Protein content of mouse naive CD8 T cells kept in IL-7 culture (rows 1–430 of 5167)

Naive CD8 T cells were taken from mouse spleen and lymph nodes and cultured for 5 hours with interleukin-7, a cytokine that keeps naive T cells alive and quiescent outside the body. These cells served as the untreated controls in a study of autophagy, the process by which cells digest their own proteins and organelles in lysosomes. Naive T cells are small resting cells with a large nucleus and little cytoplasm, and they have high autophagic flux.

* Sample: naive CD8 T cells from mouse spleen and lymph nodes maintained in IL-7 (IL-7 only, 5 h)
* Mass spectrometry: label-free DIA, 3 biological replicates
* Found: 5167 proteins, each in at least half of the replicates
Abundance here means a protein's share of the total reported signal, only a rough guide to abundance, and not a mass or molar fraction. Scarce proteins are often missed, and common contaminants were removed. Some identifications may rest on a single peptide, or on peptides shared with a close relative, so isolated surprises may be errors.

H2bc7: 100000 ppm; H4c1: 88000 ppm; H1-4: 62000 ppm; H3c2: 44000 ppm; H1-2: 29000 ppm; H2ac4/H2ac6/H2ac7/…: 28000 ppm; Actb: 27000 ppm; H1-3: 18000 ppm; Gapdh: 16000 ppm; H1-5: 14000 ppm; H1-1: 12000 ppm; Coro1a: 8700 ppm; Eef1a1: 7000 ppm; Cct3: 7000 ppm; Hspa8: 6800 ppm; Cfl1: 6700 ppm; Rpl3: 6500 ppm.
Vim: 6400 ppm; H2bc14: 6100 ppm; Myh9: 5800 ppm; Tln1: 5200 ppm; Uba52: 5100 ppm; Hsp90ab1: 4200 ppm; Ywhaz: 3900 ppm; Lmnb1: 3500 ppm; Pfn1: 3400 ppm; Hnrnpm: 3100 ppm; Hnrnpa2b1: 3000 ppm; Lcp1: 2900 ppm; Mdh1: 2900 ppm; Slc25a5: 2900 ppm; Ncl: 2900 ppm; Pyhin1: 2800 ppm; Hnrnpk: 2700 ppm.
Hnrnpu: 2600 ppm; Eno1: 2500 ppm; Eef2: 2400 ppm; Atp5f1a: 2400 ppm; Msn: 2300 ppm; Tkt: 2200 ppm; Pkm: 2200 ppm; Flna: 2100 ppm; Ppia: 2100 ppm; Cotl1: 2000 ppm; Ldha: 2000 ppm; Tubb4b: 1900 ppm; Rps3: 1900 ppm; Anxa6: 1800 ppm; Npm1: 1800 ppm; Cap1: 1800 ppm; Tagln2: 1800 ppm.
Mdh2: 1800 ppm; Pcbp2: 1700 ppm; Ran: 1600 ppm; Pdia3: 1600 ppm; Cct4: 1500 ppm; Dctn2: 1500 ppm; Akr1b1: 1500 ppm; Tpm3: 1500 ppm; Hnrnpl: 1400 ppm; Prdx1: 1400 ppm; Hmgb1: 1400 ppm; Uba1: 1300 ppm; Tuba1b: 1300 ppm; Rps3a: 1300 ppm; Lipe: 1300 ppm; Atp5f1b: 1300 ppm; Lsp1: 1300 ppm.
Ptpn6: 1200 ppm; Gimap4: 1200 ppm; Macroh2a1: 1200 ppm; Rps4x: 1200 ppm; Taldo1: 1200 ppm; Cct8: 1200 ppm; Ywhaq: 1200 ppm; Sfpq: 1100 ppm; Lta4h: 1100 ppm; Rpl7a: 1100 ppm; Tcof1: 1100 ppm; Ywhab: 1100 ppm; Rdx: 1100 ppm; Actn4: 1100 ppm; Rps18: 1100 ppm; Hspd1: 1100 ppm; Hspe1: 1100 ppm.
Hspa5: 1100 ppm; Rps2: 1000 ppm; Rac1: 1000 ppm; Hnrnpa3: 1000 ppm; Wdr1: 1000 ppm; Aldoa: 1000 ppm; Lbr: 1000 ppm; Pde2a: 1000 ppm; Actg1: 990 ppm; Lmnb2: 990 ppm; Mybbp1a: 980 ppm; Hnrnpf: 980 ppm; Hp1bp3: 960 ppm; Actr3: 950 ppm; Sri: 950 ppm; C2cd2l: 920 ppm; Rbmx: 900 ppm.
Hnrnpc: 890 ppm; Ptprc: 890 ppm; H2ax: 880 ppm; Arhgdib: 870 ppm; Numa1: 860 ppm; Arhgdia: 850 ppm; Rpl6: 840 ppm; Tmpo: 840 ppm; Pgk1: 830 ppm; Vcp: 830 ppm; Set: 830 ppm; Hspa9: 810 ppm; Gsn: 810 ppm; Ptbp3: 810 ppm; Pcbp1: 810 ppm; Rplp0: 810 ppm; Clic1: 790 ppm.
Rac2: 790 ppm; Calr: 790 ppm; Hmgb2: 770 ppm; Top2b: 750 ppm; Anp32b: 750 ppm; Hsp90aa1: 750 ppm; Tpi1: 730 ppm; Rps19: 730 ppm; Ddx17: 720 ppm; Rps25: 720 ppm; Slc12a7: 710 ppm; Atp1a1: 710 ppm; Khsrp: 700 ppm; Ptma: 690 ppm; Rack1: 690 ppm; Srsf2: 680 ppm; Rps5: 680 ppm.
Atic: 670 ppm; Dock2: 670 ppm; Plec: 670 ppm; Ahcy: 670 ppm; Eftud2: 660 ppm; Capza1: 650 ppm; Rpl18a: 650 ppm; Fubp1: 650 ppm; Cs: 650 ppm; Samhd1: 650 ppm; Eif5a: 640 ppm; Rpl13: 640 ppm; Srsf3: 640 ppm; Arpc5: 630 ppm; Sod1: 620 ppm; Dsp: 620 ppm; Sptbn1: 620 ppm.
Trim28: 620 ppm; Nono: 620 ppm; Nop56: 620 ppm; Rps14: 620 ppm; Actn1: 620 ppm; Rpl11: 610 ppm; Hadha: 600 ppm; Dhx9: 600 ppm; Slc25a3: 590 ppm; Psme1: 590 ppm; Ddx5: 580 ppm; Prdx6: 580 ppm; Dpysl2: 580 ppm; Hnrnpd: 580 ppm; Pdcd6ip: 570 ppm; Sptan1: 570 ppm; Rpl7: 570 ppm.
Uqcrc2: 570 ppm; Il16: 560 ppm; Ddx10: 560 ppm; Rps6: 560 ppm; Rpl23a: 560 ppm; Baz1b: 560 ppm; Nup210: 560 ppm; Arpc1b: 550 ppm; Hnrnpul2: 550 ppm; Sh3kbp1: 550 ppm; Sarnp: 540 ppm; Sp100: 540 ppm; Rplp2: 540 ppm; Dync1h1: 530 ppm; Srsf1: 530 ppm; Serbp1: 530 ppm; Rps8: 530 ppm.
Ddx21: 530 ppm; Rpap1: 520 ppm; Prpf8: 520 ppm; Kpnb1: 520 ppm; Snrpd2: 520 ppm; Iqgap1: 520 ppm; Lasp1: 520 ppm; Cdc42: 510 ppm; Capzb: 510 ppm; Psme2: 510 ppm; Park7: 510 ppm; Cast: 500 ppm; Aco2: 500 ppm; Rps11: 490 ppm; Hmga1: 490 ppm; Vdac2: 490 ppm; Mri1: 490 ppm.
Rpl30: 490 ppm; Glud1: 490 ppm; Rpl28: 490 ppm; Cgas: 480 ppm; Sub1: 480 ppm; Rpl5: 480 ppm; Tmsb4x: 480 ppm; Phb1: 470 ppm; Cct7: 470 ppm; Hspa4: 470 ppm; Snu13: 470 ppm; P4hb: 470 ppm; Rpl8: 470 ppm; Cct2: 470 ppm; Rpl29: 470 ppm; Snrpa: 460 ppm; Sf3b2: 460 ppm.
Dhx15: 460 ppm; Tardbp: 460 ppm; Rpl34: 460 ppm; Ezr: 450 ppm; Rpl12: 450 ppm; Cnn2: 450 ppm; Sf3b1: 450 ppm; Raly: 450 ppm; Rpsa: 440 ppm; Rap1b: 440 ppm; Actr2: 440 ppm; Nherf1: 440 ppm; Cbx3: 440 ppm; Psma1: 440 ppm; Rpl14: 440 ppm; Nup85: 440 ppm; Gpi: 440 ppm.
Srrm2: 440 ppm; Rpl10: 440 ppm; Rpl23: 430 ppm; Rpl13a: 430 ppm; Bin2: 430 ppm; Cltc: 430 ppm; Rpl35a: 430 ppm; Parp3: 430 ppm; H2bc26/H2bu2: 420 ppm; Dbnl: 420 ppm; Nop58: 420 ppm; Eif4a3: 420 ppm; Sh3bgrl3: 410 ppm; Rbm14: 410 ppm; Tufm: 410 ppm; Snrpd3: 410 ppm; Fermt3: 400 ppm.
Tpr: 400 ppm; Rpl4: 400 ppm; Tcp1: 400 ppm; Stip1: 390 ppm; Acaa2: 390 ppm; Hcfc1: 390 ppm; Eef1g: 390 ppm; Hmgn2: 390 ppm; Snrnp200: 390 ppm; Ywhag: 390 ppm; Dek: 380 ppm; Rpl17: 380 ppm; Bub3: 380 ppm; Phb2: 380 ppm; Ewsr1: 380 ppm; Hcls1: 380 ppm; Rpl36a: 380 ppm.
Eif4a2: 380 ppm; Dars1: 370 ppm; Sf3a1: 370 ppm; Septin1: 370 ppm; Gbp3: 370 ppm; Cox6b1: 370 ppm; Vdac1: 360 ppm; Thrap3: 360 ppm; Anp32a: 360 ppm; Acat1: 360 ppm; Canx: 360 ppm; Pa2g4: 360 ppm; Arhgef1: 360 ppm; Hnrnpab: 360 ppm; Gmfb: 350 ppm; Actbl2: 350 ppm; Sf3b3: 350 ppm.
Cct5: 350 ppm; Sun2: 350 ppm; Rpl26: 350 ppm; Rpl31: 340 ppm; Elmo1: 340 ppm; Fmnl1: 340 ppm; Ptbp1: 340 ppm; Psma3: 340 ppm; Pdlim1: 340 ppm; Arpc3: 340 ppm; Atp5po: 340 ppm; Gdi2: 340 ppm; Immt: 330 ppm; Eef1d: 330 ppm; Pdcd4: 330 ppm; Rps7: 330 ppm; Rps13: 330 ppm.
Rcc2: 330 ppm; Prdx2: 330 ppm; Ranbp2: 320 ppm; Hspa1b/Hspa1a: 320 ppm; Got2: 320 ppm; Phgdh: 320 ppm; Matr3: 320 ppm; Elavl1: 320 ppm; Abcc1: 320 ppm; Fkbp1a: 320 ppm; Sumo3: 320 ppm; Fbl: 320 ppm; Mthfd1l: 320 ppm; Ybx1: 310 ppm; Jup: 310 ppm; Wdfy4: 310 ppm; Dkc1: 310 ppm.
Aldh9a1: 310 ppm; Limd2: 310 ppm; Supt16h: 310 ppm; Arhgap45: 310 ppm; Cyrib: 300 ppm; Apex1: 300 ppm; Pak2: 300 ppm; Srrt: 300 ppm; Snd1: 300 ppm; Myo1g: 300 ppm; Ddx39b: 300 ppm; Prpf19: 300 ppm; Atp5pb: 290 ppm; Pebp1: 290 ppm; Mthfd1: 290 ppm; Rab11b: 290 ppm; Atp2a3: 290 ppm.
Esyt1: 290 ppm; Hsp90b1: 290 ppm; Rpn1: 290 ppm; Psmb10: 290 ppm; Stat1: 290 ppm; Xrn2: 290 ppm; Asap2: 290 ppm, seen in 2 of 3; Smc3: 290 ppm; Pdia4: 290 ppm; Zc3h7b: 290 ppm; Sp110: 280 ppm; Ube2v1: 280 ppm; Septin9: 280 ppm; Slc39a8: 280 ppm; Ruvbl2: 280 ppm; Hnrnph1: 280 ppm; Adh5: 280 ppm.
Vars1: 280 ppm; Tapbp: 280 ppm; Rps9: 280 ppm; Hnrnpr: 270 ppm; Ppp2r1a: 270 ppm; Tcea1: 270 ppm; Coro1c: 270 ppm; Rps10: 270 ppm; Cct6a: 270 ppm; Ilf3: 270 ppm; Thy1: 270 ppm; Txn: 270 ppm; Smc1a: 270 ppm; Psip1: 260 ppm; Dpp3: 260 ppm; Gnb2: 260 ppm; Lrba: 260 ppm.
Cyfip2: 260 ppm; Nsfl1c: 260 ppm; Rps15a: 260 ppm; Cox6c: 260 ppm; Rpl18: 260 ppm; Fkbp4: 260 ppm; Eif2s1: 260 ppm; Eprs1: 260 ppm; Uqcrc1: 260 ppm; Ywhae: 260 ppm; Ndufa4: 250 ppm; Anxa5: 250 ppm; Tap2: 250 ppm; Mtco2: 250 ppm; Mdn1: 250 ppm; Ube2i: 250 ppm; Itpr2: 250 ppm.
Ube2d2: 250 ppm; Cand1: 250 ppm; Vasp: 240 ppm; Ndufa8: 240 ppm; Prpf6: 240 ppm; Dcps: 240 ppm; Uggt1: 240 ppm; Hk1: 240 ppm; Znf652: 240 ppm; Tubb5: 240 ppm; Snrnp70: 240 ppm; Acin1: 240 ppm; Cox4i1: 240 ppm; Puf60: 240 ppm; Rps16: 240 ppm; Rps26: 240 ppm; Rpl19: 240 ppm.
B2m: 230 ppm; Rhog: 230 ppm; Atp5f1c: 230 ppm; Hadhb: 230 ppm; Rasal3: 230 ppm; Pabpc1: 230 ppm; Rpl10a: 230 ppm; Psma7: 230 ppm; Ssb: 230 ppm; Psmb8: 230 ppm; Rpl15: 230 ppm; Sap18: 230 ppm; Eif3a: 230 ppm; Ube2n: 230 ppm; Nme2: 230 ppm; Huwe1: 230 ppm; Hnrnpa1: 230 ppm.
Arpc4: 230 ppm; Evl: 220 ppm; Naca: 220 ppm; Dnajc8: 220 ppm; H2ac21: 220 ppm.

Histones H1, H2A, H2B, H3 and H4 lead the list, as expected for small resting lymphocytes whose volume is mostly nucleus. Cytoskeletal proteins such as coronin-1A, plastin-2 and moesin, the first two restricted to leukocytes, rank high alongside cytoplasmic actin, cofilin and profilin. The interferon-inducible nuclear protein Pyhin1, which is abundant in lymphocytes, is also among the leading rows.